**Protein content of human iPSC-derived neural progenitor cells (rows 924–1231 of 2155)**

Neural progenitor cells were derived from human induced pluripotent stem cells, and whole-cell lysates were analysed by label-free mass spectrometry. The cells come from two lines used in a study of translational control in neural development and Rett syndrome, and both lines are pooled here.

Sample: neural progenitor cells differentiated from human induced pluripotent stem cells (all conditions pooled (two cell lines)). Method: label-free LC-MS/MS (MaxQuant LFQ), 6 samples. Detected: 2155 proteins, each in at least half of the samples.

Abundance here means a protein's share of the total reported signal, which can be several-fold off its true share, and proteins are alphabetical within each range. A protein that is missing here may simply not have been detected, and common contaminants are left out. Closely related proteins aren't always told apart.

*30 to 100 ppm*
• AASDHPPT L-aminoadipate-semialdehyde dehydrogenase-phosphopantetheinyl transferase
• ABCE1 ATP-binding cassette sub-family E member 1
• ABRACL Costars family protein ABRACL
• ACAA2 3-ketoacyl-CoA thiolase, mitochondrial
• ACACA Acetyl-CoA carboxylase 1
• ACADVL Very long-chain specific acyl-CoA dehydrogenase, mitochondrial
• ACAT1 Acetyl-CoA acetyltransferase, mitochondrial
• ACSL3 Fatty acid CoA ligase Acsl3
• ACTL6A Actin-like protein 6A
• ADAR Double-stranded RNA-specific adenosine deaminase
• ADSL Adenylosuccinate lyase
• ADSS2 Adenylosuccinate synthetase isozyme 2
• AHSA1 Activator of 90 kDa heat shock protein ATPase homolog 1
• AIMP1 Aminoacyl tRNA synthase complex-interacting multifunctional protein 1
• AIP AH receptor-interacting protein
• AK2 Adenylate kinase 2, mitochondrial
• AK3 GTP:AMP phosphotransferase AK3, mitochondrial
• ALDH1B1 Aldehyde dehydrogenase X, mitochondrial
• AP2A1 AP-2 complex subunit alpha-1
• AP3M1/AP3M2 AP-3 complex subunit mu-1
• AP3S1 AP-3 complex subunit sigma-1
• ARL6IP5 PRA1 family protein 3
• ARL8A/ARL8B ADP-ribosylation factor-like protein 8A
• ARPC3 Actin-related protein 2/3 complex subunit 3
• ARPC5 Actin-related protein 2/3 complex subunit 5
• ARPP19/ENSA cAMP-regulated phosphoprotein 19
• ATP1A1 Sodium/potassium-transporting ATPase subunit alpha-1
• ATP5IF1 ATPase inhibitor, mitochondrial
• ATP5ME ATP synthase F(0) complex subunit e, mitochondrial
• ATXN10 Ataxin-10
• BAG6 Large proline-rich protein BAG6
• BCAS2 Pre-mRNA-splicing factor SPF27
• BCCIP BRCA2 and CDKN1A-interacting protein
• BLMH Bleomycin hydrolase
• BLVRA Biliverdin reductase A
• BSG Basigin
• CA2 Carbonic anhydrase 2
• CAPN1 Calpain-1 catalytic subunit
• CAVIN1 Caveolae-associated protein 1
• CDK6 Cyclin-dependent kinase 6
• CELF1 CUGBP Elav-like family member 1
• CELF5/CELF3/CELF6 CUGBP Elav-like family member 5
• CETN2/CETN1 Centrin-2
• CHAMP1 Chromosome alignment-maintaining phosphoprotein 1
• CHCHD3 MICOS complex subunit MIC19
• CHORDC1 Cysteine and histidine-rich domain-containing protein 1
• CLIC4 Chloride intracellular channel protein 4
• CLNS1A Methylosome subunit pICln
• CNBP CCHC-type zinc finger nucleic acid binding protein
• COPE Coatomer subunit epsilon
• COPG2 Coatomer subunit gamma-2
• COPS6 COP9 signalosome complex subunit 6
• CORO1B Coronin-1B
• COX4I1 Cytochrome c oxidase subunit 4 isoform 1, mitochondrial
• CPNE1 Copine-1
• CRK Adapter molecule crk
• CSTF2 Cleavage stimulation factor subunit 2
• CTBP2 C-terminal-binding protein 2
• CTSB Cathepsin B
• CYB5R3 NADH-cytochrome b5 reductase 3
• CYC1 Cytochrome c1, heme protein, mitochondrial
• CYCS Cytochrome c
• DCBLD1 Discoidin, CUB and LCCL domain-containing protein 1
• DCTN3 Dynactin subunit 3
• DCXR L-xylulose reductase
• DDT/DDTL D-dopachrome decarboxylase
• DDX18 ATP-dependent RNA helicase DDX18
• DDX23 Probable ATP-dependent RNA helicase DDX23
• DDX46 Probable ATP-dependent RNA helicase DDX46
• DECR1 2,4-dienoyl-CoA reductase [(3E)-enoyl-CoA-producing], mitochondrial
• DHCR7 7-dehydrocholesterol reductase
• DLAT Dihydrolipoyllysine-residue acetyltransferase component of pyruvate dehydrogenase complex, mitochondrial
• DNAJB1 DnaJ homolog subfamily B member 1
• DR1 Protein Dr1
• DRG1 Developmentally-regulated GTP-binding protein 1
• DTD1 D-aminoacyl-tRNA deacylase 1
• DYNC1LI1 Cytoplasmic dynein 1 light intermediate chain 1
• ECI1 Enoyl-CoA delta isomerase 1, mitochondrial
• EEF1E1 Eukaryotic translation elongation factor 1 epsilon-1
• EIF2AK2 Interferon-induced, double-stranded RNA-activated protein kinase
• EIF3H Eukaryotic translation initiation factor 3 subunit H
• EIF3J Eukaryotic translation initiation factor 3 subunit J
• EIF3K Eukaryotic translation initiation factor 3 subunit K
• EIF4A2 Eukaryotic initiation factor 4A-II
• ELOC Elongin-C
• EMD Emerin
• EPB41L2 Band 4.1-like protein 2
• ERLIN2 Erlin-2
• ESYT1 Extended synaptotagmin-1
• FAM98B Protein FAM98B
• FARSA Phenylalanine--tRNA ligase alpha subunit
• FARSB Phenylalanine--tRNA ligase beta subunit
• FERMT2 Fermitin family homolog 2
• FH Fumarate hydratase, mitochondrial
• FIS1 Mitochondrial fission 1 protein
• FKBP10 Peptidyl-prolyl cis-trans isomerase FKBP10
• FKBP2 Peptidyl-prolyl cis-trans isomerase FKBP2
• FLOT2 Flotillin-2
• FXR2 RNA-binding protein FXR2
• G6PD Glucose-6-phosphate 1-dehydrogenase
• GAA Lysosomal alpha-glucosidase
• GFPT1 Glutamine--fructose-6-phosphate aminotransferase [isomerizing] 1
• GGH Gamma-glutamyl hydrolase
• GIT1 ARF GTPase-activating protein GIT1
• GNAI3 Guanine nucleotide-binding protein G(i) subunit alpha-3
• GPX1 Glutathione peroxidase 1
• GSR Glutathione reductase, mitochondrial
• GSTM3 Glutathione S-transferase Mu 3
• GTF2F1 General transcription factor IIF subunit 1
• HARS1 Histidine--tRNA ligase, cytoplasmic
• HAT1 Histone acetyltransferase type B catalytic subunit
• HEXB Beta-hexosaminidase subunit beta
• HMGN2 Non-histone chromosomal protein HMG-17
• HSD17B12 Very-long-chain 3-oxoacyl-CoA reductase
• HSDL2 Hydroxysteroid dehydrogenase-like protein 2
• HSP90AB4P Putative heat shock protein HSP 90-beta 4
• IGFBP2 Insulin-like growth factor-binding protein 2
• IPO4 Importin-4
• IRF2BPL Probable E3 ubiquitin-protein ligase IRF2BPL
• IST1 IST1 homolog
• ITGAV Integrin alpha-V
• JUP Junction plakoglobin
• KIF2A Kinesin-like protein KIF2A
• KNTC1 Kinetochore-associated protein 1
• KPNA1 Importin subunit alpha-5
• KPNA3 Importin subunit alpha-4
• KPNA6 Importin subunit alpha-7
• KRAS/HRAS GTPase KRas
• LAMC1 Laminin subunit gamma-1
• LAMP2 Lysosome-associated membrane glycoprotein 2
• LAP3 Cytosol aminopeptidase
• LARP1 La-related protein 1
• LLGL1 Lethal(2) giant larvae protein homolog 1
• LMAN1 Protein ERGIC-53
• LRPAP1 Alpha-2-macroglobulin receptor-associated protein
• LRRC40 Leucine-rich repeat-containing protein 40
• LSM12 Protein LSM12
• LSM2 U6 snRNA-associated Sm-like protein LSm2
• LSM3 U6 snRNA-associated Sm-like protein LSm3
• LSM7 U6 snRNA-associated Sm-like protein LSm7
• LSS Lanosterol synthase
• LUC7L3 Luc7-like protein 3
• MAGOH/MAGOHB Protein mago nashi homolog
• MARCKSL1 MARCKS-related protein
• MARS1 Methionine--tRNA ligase, cytoplasmic
• MCM5 DNA replication licensing factor MCM5
• MCRIP1 Mapk-regulated corepressor-interacting protein 1
• MESD LRP chaperone MESD
• MGST3 Glutathione S-transferase 3, mitochondrial
• MLEC Malectin
• MOGS Mannosyl-oligosaccharide glucosidase
• MPST 3-mercaptopyruvate sulfurtransferase
• MRC2 C-type mannose receptor 2
• MSH6 DNA mismatch repair protein Msh6
• MT-CO2 Cytochrome c oxidase subunit 2
• MTAP S-methyl-5'-thioadenosine phosphorylase
• MYEF2 Myelin expression factor 2
• NAA15 N-alpha-acetyltransferase 15, NatA auxiliary subunit
• NAE1 NEDD8-activating enzyme E1 regulatory subunit
• NAMPT Nicotinamide phosphoribosyltransferase
• NANS N-acetylneuraminate-9-phosphate synthase
• NDE1 Nuclear distribution protein nudE homolog 1
• NDUFA5 NADH dehydrogenase [ubiquinone] 1 alpha subcomplex subunit 5
• NDUFS1 NADH-ubiquinone oxidoreductase 75 kDa subunit, mitochondrial
• NDUFS3 NADH dehydrogenase [ubiquinone] iron-sulfur protein 3, mitochondrial
• NHERF1 Na(+)/H(+) exchange regulatory cofactor NHE-RF1
• NMT1 Glycylpeptide N-tetradecanoyltransferase 1
• NOVA1 RNA-binding protein Nova-1
• NOVA2 RNA-binding protein Nova-2
• NSDHL Sterol-4-alpha-carboxylate 3-dehydrogenase, decarboxylating
• NTPCR Cancer-related nucleoside-triphosphatase
• NUDT5 ADP-sugar pyrophosphatase
• NUP205 Nuclear pore complex protein Nup205
• NUP210 Nuclear pore membrane glycoprotein 210
• NUP93 Nuclear pore complex protein Nup93
• OAT Ornithine aminotransferase, mitochondrial
• OCIAD1 OCIA domain-containing protein 1
• OGA Protein O-GlcNAcase
• OPA1 Dynamin-like GTPase OPA1, mitochondrial
• OXCT1 Succinyl-CoA:3-ketoacid coenzyme A transferase 1, mitochondrial
• P4HA1 Prolyl 4-hydroxylase subunit alpha-1
• PACSIN2 Protein kinase C and casein kinase substrate in neurons protein 2
• PALLD Palladin
• PALM Paralemmin-1
• PALM2AKAP2 PALM2-AKAP2 fusion protein
• PCMT1 Protein-L-isoaspartate(D-aspartate) O-methyltransferase
• PDHA1 Pyruvate dehydrogenase E1 component subunit alpha, somatic form, mitochondrial
• PDLIM1 PDZ and LIM domain protein 1
• PDLIM5 PDZ and LIM domain protein 5
• PFKL ATP-dependent 6-phosphofructokinase, liver type
• PFKP ATP-dependent 6-phosphofructokinase, platelet type
• PHF5A PHD finger-like domain-containing protein 5A
• PIN1 Peptidyl-prolyl cis-trans isomerase NIMA-interacting 1
• PITPNB Phosphatidylinositol transfer protein beta isoform
• PNMA2 Paraneoplastic antigen Ma2
• PODXL Podocalyxin
• POLDIP3 Polymerase delta-interacting protein 3
• POLR2B DNA-directed RNA polymerase II subunit RPB2
• POLR2C DNA-directed RNA polymerase II subunit RPB3
• POLR2H DNA-directed RNA polymerases I, II, and III subunit RPABC3
• POR NADPH--cytochrome P450 reductase
• POTEE POTE ankyrin domain family member E
• POU5F1/POU5F1B POU domain, class 5, transcription factor 1
• PPA2 Inorganic pyrophosphatase 2, mitochondrial
• PPM1G Protein phosphatase 1G
• PPME1 Protein phosphatase methylesterase 1
• PPP1CA Serine/threonine-protein phosphatase PP1-alpha catalytic subunit
• PPP1R14B Protein phosphatase 1 regulatory subunit 14B
• PPP1R7 Protein phosphatase 1 regulatory subunit 7
• PPP5C Serine/threonine-protein phosphatase 5
• PPT1 Palmitoyl-protein thioesterase 1
• PRKAR2A cAMP-dependent protein kinase type II-alpha regulatory subunit
• PRKRA Interferon-inducible double-stranded RNA-dependent protein kinase activator A
• PRPS1 Ribose-phosphate pyrophosphokinase 1
• PSMB7 Proteasome subunit beta type-7
• PTPA Serine/threonine-protein phosphatase 2A activator
• QARS1 Glutamine--tRNA ligase
• QDPR Dihydropteridine reductase
• RAB1B Ras-related protein Rab-1B
• RAB21 Ras-related protein Rab-21
• RANBP2 E3 SUMO-protein ligase RanBP2
• RAP1GDS1 Rap1 GTPase-GDP dissociation stimulator 1
• RBM12 RNA-binding protein 12
• RBM25 RNA-binding protein 25
• RNPS1 RNA-binding protein with serine-rich domain 1
• RPA1 Replication protein A 70 kDa DNA-binding subunit
• RPA2 Replication protein A 32 kDa subunit
• RPRD1A Regulation of nuclear pre-mRNA domain-containing protein 1A
• RPS29 Small ribosomal subunit protein uS14
• RRM2B Ribonucleoside-diphosphate reductase subunit M2 B
• RRP9 U3 small nucleolar RNA-interacting protein 2
• RSL1D1 Ribosomal L1 domain-containing protein 1
• RSU1 Ras suppressor protein 1
• RTN3 Reticulon-3
• RUFY3 Protein RUFY3
• S100A13 Protein S100-A13
• SAP18 Histone deacetylase complex subunit SAP18
• SAR1A Small COPII coat GTPase SAR1A
• SART3 Spliceosome associated factor 3, U4/U6 recycling protein
• SCCPDH Saccharopine dehydrogenase-like oxidoreductase
• SCOC Short coiled-coil protein
• SEC13 Protein SEC13 homolog
• SEC23A Protein transport protein Sec23A
• SEC31A Protein transport protein Sec31A
• SEPHS1 Selenide, water dikinase 1
• SF3B4 Splicing factor 3B subunit 4
• SF3B6 Splicing factor 3B subunit 6
• SH3BGRL Adapter SH3BGRL
• SH3PXD2B SH3 and PX domain-containing protein 2B
• SKIC8 Superkiller complex protein 8
• SKP1 S-phase kinase-associated protein 1
• SLC25A1 Tricarboxylate transport protein, mitochondrial
• SLC25A11 Mitochondrial 2-oxoglutarate/malate carrier protein
• SLC2A1 Solute carrier family 2, facilitated glucose transporter member 1
• SLC2A14/SLC2A3 Solute carrier family 2, facilitated glucose transporter member 14
• SMARCC2 SWI/SNF complex subunit SMARCC2
• SMCHD1 Structural maintenance of chromosomes flexible hinge domain-containing protein 1
• SMG1 Serine/threonine-protein kinase SMG1
• SMS Spermine synthase
• SMU1 WD40 repeat-containing protein SMU1
• SNRNP40 U5 small nuclear ribonucleoprotein 40 kDa protein
• SNRPC U1 small nuclear ribonucleoprotein C
• SNX12 Sorting nexin-12
• SNX2 Sorting nexin-2
• SNX6 Sorting nexin-6
• SPC24 Kinetochore protein Spc24
• SPCS2 Signal peptidase complex subunit 2
• SRM Spermidine synthase
• SSR1 Translocon-associated protein subunit alpha
• STAT1 Signal transducer and activator of transcription 1-alpha/beta
• STK26/STK25 Serine/threonine-protein kinase 26
• SUCLA2 Succinate--CoA ligase [ADP-forming] subunit beta, mitochondrial
• SUGP2 SURP and G-patch domain-containing protein 2
• TBL3 Transducin beta-like protein 3
• TFAM Transcription factor A, mitochondrial
• TFRC Transferrin receptor protein 1
• TICAM2/TMED7 TIR domain-containing adapter molecule 2
• TIGAR Fructose-2,6-bisphosphatase TIGAR
• TJP1 Tight junction protein 1
• TM9SF3 Transmembrane 9 superfamily member 3
• TMED10 Transmembrane emp24 domain-containing protein 10
• TMX1 Thioredoxin-related transmembrane protein 1
• TOMM70 Mitochondrial import receptor subunit TOM70
• TPP1 Tripeptidyl-peptidase 1
• TRA2A Transformer-2 protein homolog alpha
• TRMT112 Multifunctional methyltransferase subunit TRM112-like protein
• TSG101 Tumor susceptibility gene 101 protein
• TSN Translin
• TUBB4A Tubulin beta-4A chain
• TXNDC12 Thioredoxin domain-containing protein 12
• UBA3 NEDD8-activating enzyme E1 catalytic subunit
• UBE2V1 Ubiquitin-conjugating enzyme E2 variant 1
• UBQLN2 Ubiquilin-2
• UFM1 Ubiquitin-fold modifier 1
• UPF1 Regulator of nonsense transcripts 1
• UQCRFS1 Cytochrome b-c1 complex subunit Rieske, mitochondrial
• UQCRH Cytochrome b-c1 complex subunit 6, mitochondrial
• USO1 General vesicular transport factor p115
• USP10 Ubiquitin carboxyl-terminal hydrolase 10
• USP14 Ubiquitin carboxyl-terminal hydrolase 14
• USP7 Ubiquitin carboxyl-terminal hydrolase 7
• VPS16 Vacuolar protein sorting-associated protein 16 homolog
• VTA1 Vacuolar protein sorting-associated protein VTA1 homolog
• WDR77 Methylosome protein WDR77
• XPNPEP1 Xaa-Pro aminopeptidase 1
• XPO5 Exportin-5
• YLPM1 YLP motif-containing protein 1
• ZNF326 DBIRD complex subunit ZNF326